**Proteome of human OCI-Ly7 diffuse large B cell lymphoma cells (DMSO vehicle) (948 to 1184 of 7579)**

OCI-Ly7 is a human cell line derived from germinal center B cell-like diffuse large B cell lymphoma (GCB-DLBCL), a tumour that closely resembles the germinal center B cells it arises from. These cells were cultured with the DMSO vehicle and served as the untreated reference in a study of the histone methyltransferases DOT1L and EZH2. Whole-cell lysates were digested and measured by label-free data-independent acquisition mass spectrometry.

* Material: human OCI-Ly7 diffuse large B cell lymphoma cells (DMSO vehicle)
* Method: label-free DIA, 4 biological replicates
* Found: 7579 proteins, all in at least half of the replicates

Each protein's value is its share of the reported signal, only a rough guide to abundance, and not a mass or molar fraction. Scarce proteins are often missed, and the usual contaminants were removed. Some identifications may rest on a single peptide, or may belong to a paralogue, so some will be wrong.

948. SELENOH Selenoprotein H: 150 ppm
949. TMEM30A Cell cycle control protein 50A: 150 ppm
950. RAE1 mRNA export factor RAE1: 150 ppm
951. MAP2K1 Dual specificity mitogen-activated protein kinase kinase 1: 150 ppm
952. SNUPN Snurportin-1: 150 ppm
953. ATP5MJ ATP synthase F(0) complex subunit j, mitochondrial: 150 ppm
954. RABGAP1 Rab GTPase-activating protein 1: 150 ppm
955. PDAP1 28 kDa heat- and acid-stable phosphoprotein: 150 ppm
956. CHCHD2P9/CHCHD2 Putative coiled-coil-helix-coiled-coil-helix domain-containing protein CHCHD2P9, mitochondrial: 150 ppm
957. COPB1 Coatomer subunit beta: 150 ppm
958. IDH1 Isocitrate dehydrogenase [NADP] cytoplasmic: 150 ppm
959. AIMP1 Aminoacyl tRNA synthase complex-interacting multifunctional protein 1: 150 ppm
960. PHAX Phosphorylated adapter RNA export protein: 150 ppm
961. SRSF9 Serine/arginine-rich splicing factor 9: 150 ppm
962. OTUB1 Ubiquitin thioesterase OTUB1: 150 ppm
963. USP16 Ubiquitin carboxyl-terminal hydrolase 16: 150 ppm
964. TIPRL TIP41-like protein: 150 ppm
965. NUSAP1 Nucleolar and spindle-associated protein 1: 150 ppm
966. GARS1 Glycine--tRNA ligase: 150 ppm
967. ADAR Double-stranded RNA-specific adenosine deaminase: 150 ppm
968. ME2 NAD-dependent malic enzyme, mitochondrial: 150 ppm
969. EIF3K Eukaryotic translation initiation factor 3 subunit K: 150 ppm
970. COX15 Heme A synthase COX15: 150 ppm
971. RNASEH2C Ribonuclease H2 subunit C: 150 ppm
972. TRA2A Transformer-2 protein homolog alpha: 150 ppm
973. ATL2 Atlastin-2: 150 ppm
974. HSP90AB2P Putative heat shock protein HSP 90-beta 2: 150 ppm, detected in 2 of 4
975. RAB5C/RAB5A/RAB5B Ras-related protein Rab-5C: 150 ppm
976. ALDH18A1 Delta-1-pyrroline-5-carboxylate synthase: 150 ppm
977. RCC1 Regulator of chromosome condensation: 150 ppm
978. NCKAP1L Nck-associated protein 1-like: 150 ppm
979. ADH5 Alcohol dehydrogenase class-3: 150 ppm
980. PAPSS1 Bifunctional 3'-phosphoadenosine 5'-phosphosulfate synthase 1: 150 ppm
981. FARSA Phenylalanine--tRNA ligase alpha subunit: 150 ppm
982. TMEM109 Voltage-gated monoatomic cation channel TMEM109: 150 ppm
983. NDUFA10 NADH dehydrogenase [ubiquinone] 1 alpha subcomplex subunit 10, mitochondrial: 150 ppm
984. COPS3 COP9 signalosome complex subunit 3: 150 ppm
985. NPEPPS Puromycin-sensitive aminopeptidase: 150 ppm
986. DKC1 H/ACA ribonucleoprotein complex subunit DKC1: 150 ppm
987. AIMP2 Aminoacyl tRNA synthase complex-interacting multifunctional protein 2: 150 ppm
988. ERH Enhancer of rudimentary homolog: 140 ppm
989. IWS1 Protein IWS1 homolog: 140 ppm
990. PLCG2 1-phosphatidylinositol 4,5-bisphosphate phosphodiesterase gamma-2: 140 ppm
991. JAGN1 Protein jagunal homolog 1: 140 ppm
992. PAIP2 Polyadenylate-binding protein-interacting protein 2: 140 ppm
993. SEC31A Protein transport protein Sec31A: 140 ppm
994. TOMM34 Mitochondrial import receptor subunit TOM34: 140 ppm
995. HSD17B4 Peroxisomal multifunctional enzyme type 2: 140 ppm
996. PRRC2A Protein PRRC2A: 140 ppm
997. EIF4G2 Eukaryotic translation initiation factor 4 gamma 2: 140 ppm
998. PPP1CC Serine/threonine-protein phosphatase PP1-gamma catalytic subunit: 140 ppm
999. CAT Catalase: 140 ppm
1000. TTI1 TELO2-interacting protein 1 homolog: 140 ppm
1001. HDAC2 Histone deacetylase 2: 140 ppm
1002. CYRIB CYFIP-related Rac1 interactor B: 140 ppm
1003. TIAL1/TIA1 Nucleolysin TIAR: 140 ppm
1004. ACO2 Aconitate hydratase, mitochondrial: 140 ppm
1005. MYBL2 Myb-related protein B: 140 ppm
1006. WARS1 Tryptophan--tRNA ligase, cytoplasmic: 140 ppm
1007. SUPT5H Transcription elongation factor SPT5: 140 ppm
1008. NUDT5 ADP-sugar pyrophosphatase: 140 ppm
1009. AIFM1 Apoptosis-inducing factor 1, mitochondrial: 140 ppm
1010. PFKL ATP-dependent 6-phosphofructokinase, liver type: 140 ppm
1011. PES1 Pescadillo homolog: 140 ppm
1012. CCDC47 PAT complex subunit CCDC47: 140 ppm
1013. NEDD8 Ubiquitin-like protein NEDD8: 140 ppm
1014. CSDE1 Cold shock domain-containing protein E1: 140 ppm
1015. TYMS Thymidylate synthase: 140 ppm
1016. UBL5 Ubiquitin-like protein 5: 140 ppm
1017. RPL36AL Ribosomal protein eL42-like: 140 ppm
1018. COX5B Cytochrome c oxidase subunit 5B, mitochondrial: 140 ppm
1019. HNRNPUL1 Heterogeneous nuclear ribonucleoprotein U-like protein 1: 140 ppm
1020. TIMM44 Mitochondrial import inner membrane translocase subunit TIM44: 140 ppm
1021. PRMT5 Protein arginine N-methyltransferase 5: 140 ppm
1022. DDX1 ATP-dependent RNA helicase DDX1: 140 ppm
1023. PPP1R2/PPP1R2B Protein phosphatase inhibitor 2: 140 ppm
1024. DCTN1 Dynactin subunit 1: 140 ppm
1025. ARL3 ADP-ribosylation factor-like protein 3: 140 ppm
1026. ATP6V1E1 V-type proton ATPase subunit E 1: 140 ppm
1027. HP1BP3 Heterochromatin protein 1-binding protein 3: 140 ppm
1028. THUMPD1 THUMP domain-containing protein 1: 140 ppm
1029. GFM1 Elongation factor G, mitochondrial: 140 ppm
1030. AASDHPPT L-aminoadipate-semialdehyde dehydrogenase-phosphopantetheinyl transferase: 140 ppm
1031. ESYT1 Extended synaptotagmin-1: 140 ppm
1032. CYC1 Cytochrome c1, heme protein, mitochondrial: 140 ppm
1033. CHMP2A Charged multivesicular body protein 2a: 140 ppm
1034. YY1 Transcriptional repressor protein YY1: 140 ppm
1035. RPL22L1 Ribosomal protein eL22-like: 130 ppm
1036. GINS1 DNA replication complex GINS protein PSF1: 130 ppm
1037. MAP4 Microtubule-associated protein 4: 130 ppm
1038. ATP6V1A V-type proton ATPase catalytic subunit A: 130 ppm
1039. SAMM50 Sorting and assembly machinery component 50 homolog: 130 ppm
1040. VCL Vinculin: 130 ppm
1041. LAP3 Cytosol aminopeptidase: 130 ppm
1042. ECE1 Endothelin-converting enzyme 1: 130 ppm
1043. ATP6AP1 V-type proton ATPase subunit S1: 130 ppm
1044. SPCS2 Signal peptidase complex subunit 2: 130 ppm
1045. ACAA2 3-ketoacyl-CoA thiolase, mitochondrial: 130 ppm
1046. TOMM40 Mitochondrial import receptor subunit TOM40 homolog: 130 ppm
1047. SH3BGRL Adapter SH3BGRL: 130 ppm
1048. JPT1 Jupiter microtubule associated homolog 1: 130 ppm
1049. DDX3Y/DDX3X ATP-dependent RNA helicase DDX3Y: 130 ppm
1050. LPXN Leupaxin: 130 ppm
1051. LSM2 U6 snRNA-associated Sm-like protein LSm2: 130 ppm
1052. FKBP3 Peptidyl-prolyl cis-trans isomerase FKBP3: 130 ppm
1053. CASP3 Caspase-3: 130 ppm
1054. ZC3H15 Zinc finger CCCH domain-containing protein 15: 130 ppm
1055. LARS1 Leucine--tRNA ligase, cytoplasmic: 130 ppm
1056. STRBP Spermatid perinuclear RNA-binding protein: 130 ppm
1057. STK4/STK3 Serine/threonine-protein kinase 4: 130 ppm
1058. SAFB Scaffold attachment factor B1: 130 ppm
1059. CSK Tyrosine-protein kinase CSK: 130 ppm
1060. WDR1 WD repeat-containing protein 1: 130 ppm
1061. ATP5MK ATP synthase F(0) complex subunit k, mitochondrial: 130 ppm
1062. PPP6C Serine/threonine-protein phosphatase 6 catalytic subunit: 130 ppm
1063. CBX1 Chromobox protein homolog 1: 130 ppm
1064. EHD4 EH domain-containing protein 4: 130 ppm
1065. SDHA Succinate dehydrogenase [ubiquinone] flavoprotein subunit, mitochondrial: 130 ppm
1066. CNOT1 CCR4-NOT transcription complex subunit 1: 130 ppm
1067. PRPF6 Pre-mRNA-processing factor 6: 130 ppm
1068. UBE2M NEDD8-conjugating enzyme Ubc12: 130 ppm
1069. PIN4 Peptidyl-prolyl cis-trans isomerase NIMA-interacting 4: 130 ppm
1070. HSDL2 Hydroxysteroid dehydrogenase-like protein 2: 130 ppm
1071. CPNE3 Copine-3: 130 ppm
1072. UFC1 Ubiquitin-fold modifier-conjugating enzyme 1: 130 ppm
1073. VDAC3 Non-selective voltage-gated ion channel VDAC3: 130 ppm
1074. XRN2 5'-3' exoribonuclease 2: 130 ppm
1075. RANBP2 E3 SUMO-protein ligase RanBP2: 130 ppm
1076. PITPNB Phosphatidylinositol transfer protein beta isoform: 130 ppm
1077. GTF3C3 General transcription factor 3C polypeptide 3: 130 ppm
1078. UBTF Nucleolar transcription factor 1: 130 ppm
1079. SPTLC1 Serine palmitoyltransferase 1: 130 ppm
1080. PYM1 Partner of Y14 and mago: 130 ppm
1081. FAF1 FAS-associated factor 1: 130 ppm
1082. YTHDF2 YTH domain-containing family protein 2: 130 ppm
1083. SNX12 Sorting nexin-12: 130 ppm
1084. SCP2 Sterol carrier protein 2: 130 ppm
1085. NUDCD2 NudC domain-containing protein 2: 130 ppm
1086. UBE2S Ubiquitin-conjugating enzyme E2 S: 130 ppm
1087. PRKAR2B/PRKAR2A cAMP-dependent protein kinase type II-beta regulatory subunit: 130 ppm
1088. HNRNPH2 Heterogeneous nuclear ribonucleoprotein H2: 130 ppm
1089. BRIX1 Ribosome biogenesis protein BRX1 homolog: 130 ppm
1090. GORASP2 Golgi reassembly-stacking protein 2: 130 ppm
1091. PSPC1 Paraspeckle component 1: 120 ppm
1092. CCDC124 Coiled-coil domain-containing protein 124: 120 ppm
1093. SH3BGRL3 SH3 domain-binding glutamic acid-rich-like protein 3: 120 ppm
1094. ABCF2 ATP-binding cassette sub-family F member 2: 120 ppm
1095. CDC40 Pre-mRNA-processing factor 17: 120 ppm
1096. SMAD2 Mothers against decapentaplegic homolog 2: 120 ppm
1097. GLUD1 Glutamate dehydrogenase 1, mitochondrial: 120 ppm
1098. CLDND1 Claudin domain-containing protein 1: 120 ppm
1099. BTK Tyrosine-protein kinase BTK: 120 ppm
1100. USO1 General vesicular transport factor p115: 120 ppm
1101. RPS4Y1 Small ribosomal subunit protein eS4, Y isoform 1: 120 ppm
1102. FKBP5 Peptidyl-prolyl cis-trans isomerase FKBP5: 120 ppm
1103. ABCF1 ATP-binding cassette sub-family F member 1: 120 ppm
1104. RFC4 Replication factor C subunit 4: 120 ppm
1105. GALK1 Galactokinase: 120 ppm
1106. ARL6IP1 ADP-ribosylation factor-like protein 6-interacting protein 1: 120 ppm
1107. SURF4 Surfeit locus protein 4: 120 ppm
1108. SNTB2 Beta-2-syntrophin: 120 ppm
1109. CARS1 Cysteine--tRNA ligase, cytoplasmic: 120 ppm
1110. ADRM1 Proteasomal ubiquitin receptor ADRM1: 120 ppm
1111. VTA1 Vacuolar protein sorting-associated protein VTA1 homolog: 120 ppm
1112. SON Protein SON: 120 ppm
1113. FDFT1 Squalene synthase: 120 ppm
1114. PAFAH1B1 Platelet-activating factor acetylhydrolase IB subunit beta: 120 ppm
1115. TPP2 Tripeptidyl-peptidase 2: 120 ppm
1116. ANXA11 Annexin A11: 120 ppm
1117. PGAM5 Serine/threonine-protein phosphatase PGAM5, mitochondrial: 120 ppm
1118. DIABLO Diablo IAP-binding mitochondrial protein: 120 ppm
1119. EIF3M Eukaryotic translation initiation factor 3 subunit M: 120 ppm
1120. NUP210 Nuclear pore membrane glycoprotein 210: 120 ppm
1121. PHF6 PHD finger protein 6: 120 ppm
1122. LRRFIP1 Leucine-rich repeat flightless-interacting protein 1: 120 ppm
1123. ALOX5AP Arachidonate 5-lipoxygenase-activating protein: 120 ppm
1124. BYSL Bystin: 120 ppm
1125. PTPRC Receptor-type tyrosine-protein phosphatase C: 120 ppm
1126. NAMPT Nicotinamide phosphoribosyltransferase: 120 ppm
1127. MT-ATP6 ATP synthase F(0) complex subunit a: 120 ppm
1128. CD22 B-cell receptor CD22: 120 ppm
1129. MCTS1/MCTS2 Malignant T-cell-amplified sequence 1: 120 ppm
1130. SUMF2 Inactive C-alpha-formylglycine-generating enzyme 2: 120 ppm
1131. PPM1G Protein phosphatase 1G: 120 ppm
1132. CD47 Leukocyte surface antigen CD47: 120 ppm
1133. UQCRB Cytochrome b-c1 complex subunit 7: 120 ppm
1134. ATP6V1B2 V-type proton ATPase subunit B, brain isoform: 120 ppm
1135. DCTN2 Dynactin subunit 2: 120 ppm
1136. TMED9 Transmembrane emp24 domain-containing protein 9: 120 ppm
1137. PABPN1 Polyadenylate-binding protein 2: 120 ppm
1138. SUPT4H1 Transcription elongation factor SPT4: 120 ppm
1139. FKBP11 Peptidyl-prolyl cis-trans isomerase FKBP11: 120 ppm
1140. LSM7 U6 snRNA-associated Sm-like protein LSm7: 120 ppm
1141. UNC45A Protein unc-45 homolog A: 120 ppm
1142. IQGAP2 Ras GTPase-activating-like protein IQGAP2: 120 ppm
1143. CEP43 Centrosomal protein 43: 120 ppm
1144. SLC25A11 Mitochondrial 2-oxoglutarate/malate carrier protein: 120 ppm
1145. BST2 Bone marrow stromal antigen 2: 120 ppm
1146. UBE2V1 Ubiquitin-conjugating enzyme E2 variant 1: 120 ppm
1147. TMED8 Protein TMED8: 120 ppm
1148. DHCR7 7-dehydrocholesterol reductase: 120 ppm
1149. PRPSAP2/PRPSAP1 Phosphoribosyl pyrophosphate synthase-associated protein 2: 120 ppm
1150. H1-4 Histone H1.4: 120 ppm
1151. IST1 IST1 homolog: 120 ppm
1152. ALDH5A1 Succinate-semialdehyde dehydrogenase, mitochondrial: 120 ppm
1153. EXOC2 Exocyst complex component 2: 120 ppm
1154. FKBP2 Peptidyl-prolyl cis-trans isomerase FKBP2: 120 ppm
1155. SPN Leukosialin: 120 ppm
1156. PRRC2C/PRRC2A/PRRC2B Protein PRRC2C: 110 ppm
1157. PALS2 Protein PALS2: 110 ppm
1158. RAB2A Ras-related protein Rab-2A: 110 ppm
1159. GOLPH3 Golgi phosphoprotein 3: 110 ppm
1160. GPS1 COP9 signalosome complex subunit 1: 110 ppm
1161. PQBP1 Polyglutamine-binding protein 1: 110 ppm
1162. STX12 Syntaxin-12: 110 ppm
1163. XXYLT1 Xyloside xylosyltransferase 1: 110 ppm
1164. MOB1B/MOB1A MOB kinase activator 1B: 110 ppm
1165. TBCB Tubulin-folding cofactor B: 110 ppm
1166. NUP62 Nuclear pore glycoprotein p62: 110 ppm
1167. COPS6 COP9 signalosome complex subunit 6: 110 ppm
1168. PAFAH1B3 Platelet-activating factor acetylhydrolase IB subunit alpha1: 110 ppm
1169. BLTP2 Bridge-like lipid transfer protein family member 2: 110 ppm
1170. ARHGAP1 Rho GTPase-activating protein 1: 110 ppm
1171. HCFC1 Host cell factor 1: 110 ppm
1172. AIP AH receptor-interacting protein: 110 ppm
1173. CXCR4 C-X-C chemokine receptor type 4: 110 ppm
1174. HAUS2 HAUS augmin-like complex subunit 2: 110 ppm
1175. PUF60 Poly(U)-binding-splicing factor PUF60: 110 ppm
1176. COPS4 COP9 signalosome complex subunit 4: 110 ppm
1177. MYO1E Unconventional myosin-Ie: 110 ppm
1178. RPIA Ribose-5-phosphate isomerase: 110 ppm
1179. DENR Density-regulated protein: 110 ppm
1180. SART3 Spliceosome associated factor 3, U4/U6 recycling protein: 110 ppm
1181. NUP58 Nucleoporin p58/p45: 110 ppm
1182. ZWINT Outer kinetochore KNL1 complex subunit ZWINT: 110 ppm
1183. NOP16 Nucleolar protein 16: 110 ppm
1184. GTF2F2 General transcription factor IIF subunit 2: 110 ppm